PS 42:5

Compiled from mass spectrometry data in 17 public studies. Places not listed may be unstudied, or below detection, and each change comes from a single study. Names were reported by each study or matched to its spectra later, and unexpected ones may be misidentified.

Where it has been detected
* liver (Mus musculus) — 4 studies
* cerebral cortex (Mus musculus) — 3 studies
* sciatic nerve (Mus musculus) — 2 studies
* basal ganglia (Mus musculus) — 2 studies
* cerebellum (Mus musculus) — 2 studies
* hippocampus (Mus musculus) — 2 studies
* hypothalamus (Mus musculus) — 2 studies
* medulla (Mus musculus) — 2 studies
* midbrain (Mus musculus) — 2 studies
* olfactory bulb (Mus musculus) — 2 studies
* pons (Mus musculus) — 2 studies
* thalamus (Mus musculus) — 2 studies
* Huh-7 Lok cells (Homo sapiens) — 1 study
* BT-549 cells (Homo sapiens) — 1 study
* hepatocytes (Homo sapiens) — 1 study
* frontal cortex (Homo sapiens) — 1 study
* retina (Mus musculus) — 1 study
* epididymal adipose tissue (Mus musculus) — 1 study
* skeletal muscle (Mus musculus) — 1 study
* entorhinal cortex (Mus musculus) — 1 study
* primary visual cortex (Mus musculus) — 1 study
* cortical neurons (Mus musculus) — 1 study
* brain (Mus musculus) — 1 study
* spinal cord (Mus musculus) — 1 study
* embryonic cerebral cortex (Mus musculus) — 1 study
* colon (Rattus norvegicus) — 1 study
* intestinal neoplasm (Rattus norvegicus) — 1 study

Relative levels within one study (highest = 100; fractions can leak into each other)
* Mus musculus: pons 100, thalamus 89, hypothalamus 86, medulla 55, down to midbrain 3

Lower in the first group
* Cre-positive (Myrf loss) vs Cre-negative, 18 weeks after tamoxifen — brain of Plp1-iCKO-Myrf mice — 1.5x (n=6)
* fish oil vs control — colon of rats — 3.9x (n=3)